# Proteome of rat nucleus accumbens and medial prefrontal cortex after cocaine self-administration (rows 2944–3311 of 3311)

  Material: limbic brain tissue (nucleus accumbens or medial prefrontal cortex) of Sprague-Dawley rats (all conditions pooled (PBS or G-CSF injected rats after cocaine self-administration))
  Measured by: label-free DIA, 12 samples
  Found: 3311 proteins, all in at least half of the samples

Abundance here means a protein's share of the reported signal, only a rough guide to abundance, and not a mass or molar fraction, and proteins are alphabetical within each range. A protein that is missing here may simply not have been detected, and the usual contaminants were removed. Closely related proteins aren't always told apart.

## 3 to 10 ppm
  Acot8, Acyl-coenzyme A thioesterase 8 [Q8VHK0]
  Ankrd13d, Ankyrin repeat domain 13 family, member D (Predicted) [D3ZUJ7]
  Arhgef11, Rho guanine nucleotide exchange factor 11 [Q9ES67]
  Asl, Argininosuccinate lyase [P20673]
  Atp6ap1, V-type proton ATPase subunit S1 [O54715]
  Bag4, BAG family molecular chaperone regulator 4 [F1M3K6]
  Bcat2, Branched-chain-amino-acid aminotransferase, mitochondrial [O35854]
  Cald1, Non-muscle caldesmon [Q62736]
  Ccdc51, Mitochondrial potassium channel [Q5PPN7]
  Cdc42se2, CDC42 small effector protein 2 [A1L1K4]
  Cdk14, Cyclin-dependent kinase 14 [D3ZSZ0]
  Chtop, Chromatin target of PRMT1 protein [Q498T2]
  Col4a1, Collagen type IV alpha 1 chain [F1MA59]
  Coq8a, Atypical kinase COQ8A, mitochondrial [Q5BJQ0]
  Cpne8, Copine 8 [B5DEX3]
  Cpt1c, Palmitoyl thioesterase CPT1C [F1LN46]
  Cr1l, Complement component receptor 1-like protein [Q63135]
  Cth, Cystathionine gamma-lyase [P18757]
  Ctps1, CTP synthase [B1WC02]
  Cyp7b1, 25-hydroxycholesterol 7-alpha-hydroxylase [Q63688]
  Daam2, Dishevelled-associated activator of morphogenesis 2 [A0A0G2K988]
  Dap3, Group of tr [A0A0G2K264]
  Dctn5, Dynactin subunit 5 [G3V8C0]
  Dctn6, Dynactin 6 (Predicted), isoform CRA_b [D4ADD8]
  Ddhd2, DDHD domain-containing 2 [D3ZJ91]
  Ddx42, DEAD (Asp-Glu-Ala-Asp) box polypeptide 42 (Predicted) [D4A031]
  Dgkh, Diacylglycerol kinase [D3ZSZ6]
  Dnajb6, DnaJ homolog subfamily B member 6 [Q6AYU3]
  Eefsec, Eefsec protein [B5DEJ5]
  Efr3a, EFR3 homolog A [D4ADS9]
  Eif2a, Eukaryotic translation initiation factor 2A [D3ZUV3]
  Eif3k, Eukaryotic translation initiation factor 3 subunit K [A0A0G2JU77]
  Elavl2, ELAV-like protein [G3V6U4]
  Elfn1, Extracellular leucine-rich repeat and fibronectin type III domain-containing 1 [D3ZZ44]
  Elmo1, Group of tr [D3ZY46]
  Ephb3, Eph receptor B3 [D3ZH39]
  Erh, Group of tr [A0A0G2KAN5]
  Evi5l, Ecotropic viral integration site 5-like [D3ZXM4]
  Exd2, Exdl2 protein [B2GUW4]
  Exoc6, Exocyst complex component 6 [O54923]
  Exoc6b, Exocyst complex component [A0A0G2JYR1]
  Faim2, Protein lifeguard 2 [O88407]
  Fhip1b, FHF complex subunit HOOK-interacting protein 1B [Q66H54]
  Fmnl1, Formin-like 1 [A0A0G2JYU6]
  Fnta, Farnesyltransferase, CAAX box, alpha [Q5RKJ4]
  Fto, Alpha-ketoglutarate-dependent dioxygenase FTO [Q2A121]
  Gba2, Non-lysosomal glucosylceramidase [D4A6U0]
  Get1, Guided entry of tail-anchored proteins factor 1 [Q6P6S5]
  Gigyf2, Uncharacterized protein [A0A096MKC0]
  Gmppa, Mannose-1-phosphate guanylyltransferase regulatory subunit alpha [Q5XIC1]
  Gnpda2, Glucosamine-6-phosphate isomerase [B5DEZ6]
  Gosr2, Golgi SNAP receptor complex member 2 [O35165]
  Gprin3, GPRIN family member 3 [D3ZF21]
  Grid1, Glutamate receptor ionotropic, delta-1 [Q62640]
  Gtpbp1, GTP-binding protein 1 [D2XV59]
  Gyg1, Glycogenin-1 [O08730]
  Iba57, IBA57, iron-sulfur cluster assembly [D4ADG2]
  Igbp1, Immunoglobulin-binding protein 1 [O08836]
  Il1rapl1, Interleukin-1 receptor accessory protein-like 1 [P59824]
  Itch, E3 ubiquitin-protein ligase [A0A0G2K9T1]
  Kndc1, Kinase non-catalytic C-lobe domain-containing 1 [D4A8Q2]
  Lmbrd2, LMBR1 domain-containing 2 [D3ZUP8]
  LOC100911361, Heterogeneous nuclear ribonucleoprotein A3-like [D4A6A2]
  Lynx1, Ly6/neurotoxin 1 [D4A6F2]
  Mast1, Microtubule-associated serine/threonine-protein kinase 1 [Q810W7]
  Mbd3, Methyl-CpG binding domain protein 3 (Predicted), isoform CRA_c [F7EY92]
  Mest, Mesoderm-specific transcript homolog protein [Q6P5P5]
  Mfsd6, Group of tr [A0A0G2JW92]
  Mrpl37, Large ribosomal subunit protein mL37 [Q6AXT0]
  Mrps35, Mitochondrial ribosomal protein S35 [D4A9Z6]
  Mtap, Group of tr [A0A0G2K583]
  Naga, Alpha-N-acetylgalactosaminidase [Q66H12]
  Ncln, BOS complex subunit NCLN [Q5XIA1]
  Nfu1, Histone cell cycle regulation defective interacting protein 5 (Predicted), isoform CRA_a [D3ZA85]
  Nt5e, 5'-nucleotidase [P21588]
  Numa1, Group of tr [F1LW91]
  Numb, Protein numb homolog [Q2LC84]
  Nup62, Nuclear pore glycoprotein p62 [P17955]
  P4htm, Prolyl 4-hydroxylase, transmembrane [D3ZJG3]
  Pacsin3, Protein kinase C and casein kinase substrate in neurons 3 [G3V9N7]
  Pex14, Peroxisomal membrane protein PEX14 [Q642G4]
  Pex19, Peroxisomal biogenesis factor 19 [Q9QYU1]
  Pgs1, CDP-diacylglycerol--glycerol-3-phosphate 3-phosphatidyltransferase [D4A5W8]
  Pigk, Phosphatidylinositol glycan anchor biosynthesis, class K [Q5XIP2]
  Pik3r1, Group of tr [F1LNG5]
  Pitrm1, Group of tr [A0A0G2K6D5]
  Plxnc1, Plexin C1 [D4A7M0]
  Ppih, Peptidyl-prolyl cis-trans isomerase [D4A5R0]
  Ppp1r2, Protein phosphatase inhibitor 2 [P50411]
  Preb, Guanine nucleotide-exchange factor SEC12 [Q9WTV0]
  Ptp4a2, Protein tyrosine phosphatase type IVA 2 [Q6P9X4]
  Pyroxd2, Pyridine nucleotide-disulfide oxidoreductase domain-containing protein 2 [Q68FT3]
  Q6AY72, UPF0449 protein C19orf25 homolog
  Rab22a, RAB22A, member RAS oncogene family [B0BN19]
  Rab24, Group of tr [A0A096MKB0]
  Rabggtb, Geranylgeranyl transferase type-2 subunit beta [Q08603]
  Rad23a, RAD23 homolog A, nucleotide excision repair protein [A0A0G2K7M2]
  Ranbp2, Group of tr [D4A054]
  Ranbp6, RAN-binding protein 6 [D4A634]
  rCG_63270, Group of tr [M0R5M7]
  RGD1305938, Similar to expressed sequence AW549877 (Predicted) [A0A0G2JVL5]
  Sars2, Seryl-tRNA synthetase 2 (Predicted) [D3ZM09]
  Scn1a, Sodium channel protein type 1 subunit alpha [P04774]
  Sdr39u1, Short chain dehydrogenase/reductase family 39U, member 1 [D3ZYY0]
  Sec11a, Signal peptidase complex catalytic subunit SEC11A [P42667]
  Shc3, SHC-transforming protein 3 [O70143]
  Slc20a2, Sodium-dependent phosphate transporter 2 [Q63488]
  Slc25a25, Mitochondrial adenyl nucleotide antiporter SLC25A25 [Q8K3P6]
  Smcr8, Smith-Magenis syndrome chromosome region, candidate 8 [D3ZJR6]
  Snx30, Sorting nexin family member 30 [D4A060]
  Sos1, SOS Ras/Rac guanine nucleotide exchange factor 1 [D4A3T0]
  Spred1, Sprouty protein with EVH-1 domain 1, related sequence [Q3C2P9]
  Stk25, Serine/threonine kinase 25 [Q6V9V9]
  Stx8, Syntaxin-8 [Q9Z2Q7]
  Susd2, Group of tr [A0A0G2K0Q8]
  Syt5, Synaptotagmin-5 [P47861]
  Tnfaip8, Group of tr [A0A0G2K2P3]
  Tomm20, Mitochondrial import receptor subunit TOM20 homolog [Q62760]
  Trappc11, Group of tr [A0A0G2K1K5]
  Ttc9c, Tetratricopeptide repeat protein 9C [Q6P5P3]
  Uap1l1, UDP-N-acetylglucosamine pyrophosphorylase 1-like 1 [B5DEH4]
  Ube4b, Ubiquitination factor E4B [F1M8V2]
  Usp10, Ubiquitin carboxyl-terminal hydrolase 10 [Q3KR59]
  Usp9y, Ubiquitin-specific peptidase 9, Y-linked [A0A0G2JZU8]
  Vps11, VPS11 CORVET/HOPS core subunit [D3ZTB4]
  Vps37b, VPS37B, ESCRT-I subunit [D3ZU64]
  Washc4, WASH complex subunit 4 [D4A7I6]
  Yes1, Group of tr [A0A0G2K2V7]
  Zmpste24, Zinc metallopeptidase STE24 [D4A5K6]
  Zyx, Zyxin [D4A7U1]

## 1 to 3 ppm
  Aarsd1, Alanyl-tRNA editing protein Aarsd1 [Q5XI97]
  Aasdhppt, L-aminoadipate-semialdehyde dehydrogenase-phosphopantetheinyl transferase [B2RYJ4]
  Abcb9, ABC-type oligopeptide transporter ABCB9 [Q9QYJ4]
  Abcd3, ATP-binding cassette sub-family D member 3 [P16970]
  Ablim3, Actin-binding LIM protein family, member 3 [F1M8U2]
  Acadsb, Short/branched chain specific acyl-CoA dehydrogenase, mitochondrial [P70584]
  Acbd3, Group of tr [A0A0G2K756]
  Acss2, Acyl-CoA synthetase short-chain family member 2 [G3V9U0]
  Adcy1, Adenylate cyclase [D4A3N4]
  Adgrb1, Adhesion G protein-coupled receptor B1 [C0HL12]
  Adgrl2, Adhesion G protein-coupled receptor L2 [O88923]
  Aida, Axin interactor, dorsalization-associated [B1WBV1]
  Akap2, A-kinase anchor protein 2 [Q5U301]
  Akt1, RAC-alpha serine/threonine-protein kinase [P47196]
  Ankrd17, Group of tr [A0A0G2JVW3]
  Anxa1, Annexin A1 [P07150]
  Apbb1, Amyloid beta precursor protein binding family B member 1 [P46933]
  Apc, Adenomatous polyposis coli protein [P70478]
  Arfgap2, ADP-ribosylation factor GTPase-activating protein 2 [Q3MID3]
  Armh3, Chromosome 1 open reading frame, human C10orf76 [D3ZZE3]
  Arpp21, Arpp-21 protein [Q5FVI0]
  Arsa, Arylsulfatase A [Q32KK2]
  Asph, Group of tr [A0A096MK70]
  Atg2b, Autophagy related 2B [F1MAF8]
  Atl3, Atlastin-3 [Q0ZHH6]
  Begain, Brain-enriched guanylate kinase-associated protein [O88881]
  Bzw2, eIF5-mimic protein 1 [Q9WTT7]
  C9orf72, Guanine nucleotide exchange factor C9orf72 homolog [Q66HC3]
  Camsap2, Calmodulin-regulated spectrin-associated protein 2 [D4AEC2]
  Clns1a, Methylosome subunit pICln [Q04753]
  Cnpy3, Canopy FGF-signaling regulator 3 [G3V828]
  Col6a1, Collagen type VI alpha 1 chain [D3ZUL3]
  Col6a2, Collagen type VI alpha 2 chain [F1LNH3]
  Commd8, COMM domain containing 8 (Predicted), isoform CRA_a [B0K015]
  Cpeb4, Group of tr [A0A0G2K3Y6]
  Cpt1a, Carnitine O-palmitoyltransferase 1, liver isoform [P32198]
  Ctsl, Procathepsin L [P07154]
  Cyth1, Cytohesin-1 [P97694]
  Cyth3, Cytohesin-3 [P97696]
  Ddrgk1, DDRGK domain-containing 1 [D3ZAS9]
  Ddx19b, DEAD-box helicase 19B [A0A0G2JY21]
  Dennd5a, DENN domain-containing protein 5A [G3V7Q0]
  Dip2a, Group of tr [A0A0G2KB74]
  Dnajb5, Group of tr [A0A0G2K9H9]
  Dnajc10, DnaJ homolog subfamily C member 10 [Q498R3]
  Dnajc7, Group of tr [A0A0G2K435]
  Ehbp1, EH domain-binding protein 1 [F1LVX2]
  Elmod1, ELMO domain-containing 1 [D3ZDJ3]
  Eps15, Epidermal growth factor receptor pathway substrate 15 [E9PSY8]
  Erlin1, ER lipid raft-associated 1 [B1WBY7]
  Fam210b, Family with sequence similarity 210, member B [B2RYM8]
  Gale, UDP-glucose 4-epimerase [P18645]
  Gca, Grancalcin [D3ZYI0]
  Gfra2, GDNF family receptor alpha [O35977]
  Glyr1, Cytokine-like nuclear factor N-PAC [Q5RKH0]
  Gmpr2, GMP reductase [A0A0G2JX25]
  Gnal, Guanine nucleotide-binding protein G(olf) subunit alpha [P38406]
  Grb10, Growth factor receptor-bound protein 10 [P0CE43]
  Gria3, Glutamate receptor 3 [P19492]
  Grk2, G protein-coupled receptor kinase [F1LMA4]
  Grk3, G protein-coupled receptor kinase 3 [P26819]
  Gsg1l, Germ cell-specific gene 1-like protein [D3ZK93]
  Hapln2, Hyaluronan and proteoglycan link protein 2 [G3V8G6]
  Hcn2, Potassium/sodium hyperpolarization-activated cyclic nucleotide-gated channel 2 [Q9JKA9]
  Heatr5b, HEAT repeat-containing 5B [F1LST0]
  Hebp2, Heme binding protein 2 (Predicted), isoform CRA_b [D3ZHC4]
  Hmgn2, Non-histone chromosomal protein HMG-17 [P18437]
  Ik, Protein Red [Q66HG8]
  Ints3, Integrator complex subunit 3 [D3ZUT9]
  Ipo11, Importin-11 [M0R8E8]
  Itgam, Integrin alpha M [G3V8L7]
  Kcna1, Potassium voltage-gated channel subfamily A member 1 [P10499]
  Kif1bp, KIF1-binding protein [G3V614]
  Lama5, Laminin subunit alpha 5 [F1MAN8]
  Lims1, Group of tr [C0KUC5]
  Lnpep, Leucyl-cystinyl aminopeptidase [P97629]
  LOC500956, Shiftless antiviral inhibitor of ribosomal frameshifting [A0A140TAE2]
  LOC685203, Small membrane A-kinase anchor protein [D3ZBW5]
  Lzts3, Leucine zipper putative tumor suppressor 3 [G3V8V8]
  M0R6V0, Uncharacterized protein
  M0R7E6, Uncharacterized protein
  Magi3, Membrane-associated guanylate kinase, WW and PDZ domain-containing protein 3 [Q9JK71]
  Map9, Microtubule-associated protein 9 [D3ZAG3]
  Mapk8, Mitogen-activated protein kinase 8 [P49185]
  Mavs, Mitochondrial antiviral-signaling protein [Q66HG9]
  Micu1, Calcium uptake protein 1, mitochondrial [Q6P6Q9]
  Miga1, Group of tr [A0A0G2K2T2]
  Mrpl53, Mitochondrial ribosomal protein L53 [B2RYW4]
  Mrps28, Mitochondrial ribosomal protein S28 [A0A0G2K8L9]
  Mybbp1a, Myb-binding protein 1A [O35821]
  Myl9, Myosin regulatory light polypeptide 9 [Q64122]
  Nbas, Neuroblastoma-amplified sequence [F1M0U5]
  Nlrx1, NLR family member X1 [Q5FVQ8]
  Nop58, Nucleolar protein 58 [Q9QZ86]
  Npl, N-acetylneuraminate lyase [Q66H59]
  Ntmt1, N-terminal Xaa-Pro-Lys N-methyltransferase 1 [Q5BJX0]
  Ntng2, Group of tr [A0A0G2K5J5]
  Nub1, Negative regulator of ubiquitin-like proteins 1 [F7ES73]
  Nup107, Nuclear pore complex protein Nup107 [P52590]
  Nup188, Nucleoporin 188 [F1LRC6]
  Nyap2, Neuronal tyrosine-phosphorylated phosphoinositide-3-kinase adaptor 2 [F1M3A4]
  Olfm3, Noelin-3 [P63057]
  Pak5, Serine/threonine-protein kinase PAK 5 [D4A280]
  Palmd, Palmdelphin [Q4KM62]
  Pbxip1, Pre-B-cell leukemia transcription factor-interacting protein 1 [A2VD12]
  Pcdh9, Protocadherin 9 [F1LS01]
  Pelo, Protein pelota homolog [Q5XIP1]
  Phkb, Group of tr [A0A0G2K9C8]
  Pik3c3, Phosphatidylinositol 3-kinase catalytic subunit type 3 [O88763]
  Pik3r2, Phosphatidylinositol 3-kinase regulatory subunit beta [Q5FVS6]
  Plcd3, Phosphoinositide phospholipase C [D4A978]
  Plekha5, Pleckstrin homology domain-containing A5 [E9PTG5]
  Pls1, Plastin 1 [A0A0G2QC04]
  Pnpt1, Polyribonucleotide nucleotidyltransferase 1 [G3V6G7]
  Ppm1g, Protein phosphatase 1G [F1LNI5]
  Ppp1r1a, Protein phosphatase 1 regulatory subunit 1A [P19103]
  Ppp6r3, Group of tr [D3ZBT9]
  Prkra, Interferon-inducible double-stranded RNA-dependent protein kinase activator A [Q4V8C7]
  Prpf31, PRP31 pre-mRNA processing factor 31 homolog (Yeast) (Predicted) [D3ZI68]
  Prps2, Ribose-phosphate pyrophosphokinase 2 [P09330]
  Prrt3, Proline-rich transmembrane protein 3 [D3ZWQ0]
  Ptp4a1, Protein tyrosine phosphatase type IVA 1 [Q78EG7]
  Q6LED0, Histone H3.1
  Rapgef1, Rap guanine nucleotide exchange factor 1 [F1M8L9]
  Reps1, RALBP1-associated Eps domain-containing 1 [A0A0G2JZY3]
  Reps2, Group of tr [A0A0G2K1L4]
  Rnps1, RNA-binding protein with serine-rich domain 1 [Q6AYK1]
  Rpl35a, Large ribosomal subunit protein eL33 [P04646]
  Rrm2b, Ribonucleotide reductase M2 B (TP53 inducible) (Predicted) [D4ADQ1]
  Sat2, Spermidine/spermine N1-acetyl transferase 2 (Predicted), isoform CRA_a [D3Z9J8]
  Scgn, Secretagogin [Q6R556]
  Sec11c, Signal peptidase complex catalytic subunit SEC11C [Q9WTR7]
  Sec16a, Protein transport protein sec16 [D3ZN76]
  Sec24a, SEC24 homolog A, COPII coat complex component [D3ZZA8]
  Sec63, Group of tr [A0A0G2JUJ9]
  Selenof, Selenoprotein F [Q923V8]
  Serpine2, Glia-derived nexin [P07092]
  Setd3, Actin-histidine N-methyltransferase [G3V6U9]
  Sf3b4, Splicing factor 3B subunit 4 [Q6AYL5]
  Slc16a1, Monocarboxylate transporter 1 [P53987]
  Slc24a3, Sodium/potassium/calcium exchanger 3 [Q9EPQ0]
  Slc33a1, Acetyl-coenzyme A transporter 1 [Q6AYY8]
  Slc4a3, Anion exchange protein 3 [P23348]
  Smarcc2, SWI/SNF-related, matrix-associated, actin-dependent regulator of chromatin, subfamily c, member 2 [D4A510]
  Smc1a, Structural maintenance of chromosomes protein 1A [Q9Z1M9]
  Sparc, SPARC [P16975]
  Spata2L, Similar to RIKEN cDNA 2610039E05 (Predicted), isoform CRA_a [D4A9H7]
  Srp19, Signal recognition particle 19 [B2RZ66]
  Srrm1, Group of tr [A0A0G2K4F6]
  Stambp, STAM-binding protein [Q8R424]
  Stat3, Signal transducer and activator of transcription 3 [P52631]
  Strbp, Spermatid perinuclear RNA-binding protein [Q9JKU6]
  Tceal5, RCG20041, isoform CRA_a [M0RDJ7]
  Tgfbrap1, Group of tr [A0A0G2JV19]
  Tgm2, Protein-glutamine gamma-glutamyltransferase 2 [Q9WVJ6]
  Timm22, Mitochondrial import inner membrane translocase subunit Tim22 [Q9JKW1]
  Top1, DNA topoisomerase 1 [Q9WUL0]
  Tp53bp1, Tumor protein p53-binding protein 1 [F1M842]
  Trappc4, RCG58353, isoform CRA_e [A0A0G2JSL2]
  Trim9, E3 ubiquitin-protein ligase TRIM9 [Q91ZY8]
  Tsc2, Tuberin [P49816]
  Ttc5, Tetratricopeptide repeat protein 5 [Q5BK48]
  Ubl4a, Ubiquitin-like protein 4A [B2GV38]
  Uchl5, Group of tr [A0A0G2K2A5]
  Vipas39, Spermatogenesis-defective protein 39 homolog [Q5PQN6]
  Vps26c, DSCR3 arrestin fold containing [E9PU42]
  Vps37c, VPS37C, ESCRT-I subunit [B5DFF4]
  Vps39, Group of tr [A0A0G2KA50]
  Vps8, VPS8 CORVET complex subunit [D4A5F7]
  Wasf2, Group of tr [A0A0G2K5T9]
  Xrcc5, X-ray repair cross-complementing protein 5 [G3V817]
  Xrn2, 5'-3' exoribonuclease [D4A914]
  Ybx1, Y-box-binding protein 1 [P62961]
  Zfyve1, Zinc finger FYVE-type-containing 1 [D4A3T4]
  Zng1, Zinc-regulated GTPase metalloprotein activator 1 [Q99MB4]

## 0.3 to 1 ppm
  Actl6b, Actin-like protein 6B [P86173]
  Arhgap26, Rho GTPase-activating protein 26 [A0A0G2K5D5]
  Atg2a, Autophagy-related 2A [D3ZT64]
  C1qc, Complement C1q subcomponent subunit C [P31722]
  Cbr3, Carbonyl reductase [NADPH] 3 [B2GV72]
  Cd99l2, CD99 antigen-like protein 2 [Q8R1R5]
  Cdc73, Parafibromin [Q4V8C8]
  Coq9, Ubiquinone biosynthesis protein COQ9, mitochondrial [Q68FT1]
  Daam1, Dishevelled associated activator of morphogenesis 1 (Predicted) [D4ABM3]
  Ddi2, DNA damage-inducible 1 homolog 2 [A0A096MJP9]
  Fryl, FRY-like transcription coactivator [D3ZQY4]
  Fxr1, RNA-binding protein FXR1 [Q5XI81]
  Gabrg1, Gamma-aminobutyric acid receptor subunit gamma-1 [P23574]
  Grm4, Metabotropic glutamate receptor 4 [P31423]
  Gss, Glutathione synthetase [P46413]
  Hid1, HID1 domain-containing [D4A0C3]
  Homer2, Homer protein homolog 2 [O88801]
  Iqgap1, IQ motif containing GTPase activating protein 1 (Predicted), isoform CRA_b [G3V7Q7]
  Itga6, Integrin subunit alpha 6 [G3V667]
  Katnb1, Group of tr [A0A0G2JX20]
  Lrrc4c, Leucine rich repeat containing 4C (Predicted), isoform CRA_a [D3ZXT1]
  Mark3, MAP/microtubule affinity-regulating kinase 3 [Q8VHF0]
  Mipep, Mitochondrial intermediate peptidase [A0A0G2K4T8]
  Ncstn, Nicastrin [Q8CGU6]
  Ntrk3, NT-3 growth factor receptor [Q03351]
  Nucks1, Nuclear ubiquitous casein and cyclin-dependent kinase substrate 1 [Q9EPJ0]
  Nup210, Nuclear pore membrane glycoprotein 210 [P11654]
  Nup214, Nucleoporin 214 [D4ACK1]
  Nup98, Nuclear pore complex protein Nup98-Nup96 [P49793]
  Plekho2, Pleckstrin homology domain-containing O2 [D3Z9K4]
  Ppfia4, Liprin-alpha-4 [F1M863]
  Prex2, Group of tr [A0A0G2KA11]
  Ptprf, Receptor-type tyrosine-protein phosphatase F [Q64604]
  Ptprn, Receptor-type tyrosine-protein phosphatase-like N [Q63259]
  Ralgapa1, Ral GTPase-activating protein subunit alpha-1 [A0A140TAA3]
  RGD1305110, Similar to KIAA1841 protein [A0A0G2K7U6]
  Rp2, Group of tr [A0A0G2JUM3]
  Rprd1a, Regulation of nuclear pre-mRNA domain-containing 1A [D4AAU4]
  Rras, Ras-related protein R-Ras [D3Z8L7]
  Sanbr, SANT and BTB domain regulator of class switch recombination [A1A5R8]
  Slc39a7, Zinc transporter SLC39A7 [Q6MGB4]
  Sncg, Gamma-synuclein [A0A0G2K0T6]
  Snrnp40, Small nuclear ribonucleoprotein U5 subunit 40 [D4A944]
  Srpk2, Group of tr [A0A0G2JX62]
  Tenm4, Teneurin transmembrane protein 4 [F1LZ38]
  Tnpo1, Transportin 1 [F1LQP9]
  Ttbk1, Group of tr [A0A0G2JTK1]
  Wars2, Tryptophanyl tRNA synthetase 2 (mitochondrial) [F1M8H2]
  Zc3h15, Zinc finger CCCH domain-containing protein 15 [Q6U6G5]

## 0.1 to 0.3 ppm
  Adcy6, Adenylate cyclase type 6 [Q03343]
  Apba2, Amyloid-beta A4 precursor protein-binding family A member 2 [O35431]
  Arpp19, cAMP-regulated phosphoprotein 19 [Q712U5]
  Cog5, Component of oligomeric golgi complex 5 [A0A0G2K9P5]
  Hbs1l, HBS1-like protein [Q6AXM7]
  Krt8, Keratin, type II cytoskeletal 8 [Q10758]
  Mrps9, Mitochondrial ribosomal protein S9 [B0BN68]
  Nherf2, Na(+)/H(+) exchange regulatory cofactor NHE-RF2 [Q920G2]
  Pde12, 2',5'-phosphodiesterase 12 [Q6AXQ5]
  Slc9a3r2, Na(+)/H(+) exchange regulatory cofactor NHE-RF [G3V6D9]
  Vmp1, Vacuole membrane protein 1 [Q91ZQ0]

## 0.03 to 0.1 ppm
  Hip1, Huntingtin interacting protein 1, isoform CRA_a [G3V8Y8]
  Spart, Spartin [E9PT90]
  Ubqln4, Ubiquilin 4 [D4A3P1]